GFRA1 protein (GFRA1) in Bos taurus

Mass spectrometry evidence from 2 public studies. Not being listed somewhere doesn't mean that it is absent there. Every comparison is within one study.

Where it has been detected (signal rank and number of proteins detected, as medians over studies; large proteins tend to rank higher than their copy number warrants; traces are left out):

  anterior pituitary	no. 2600 of 3800 (1 study)

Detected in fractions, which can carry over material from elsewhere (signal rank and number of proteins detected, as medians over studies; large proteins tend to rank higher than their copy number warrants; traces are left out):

  rod outer segments, membranes	no. 860 of 2900 (1 study)

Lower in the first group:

  high plane of nutrition vs moderate plane of nutrition, in anterior pituitary gland of 21-week-old Angus heifer calves: 1.7× (n=12)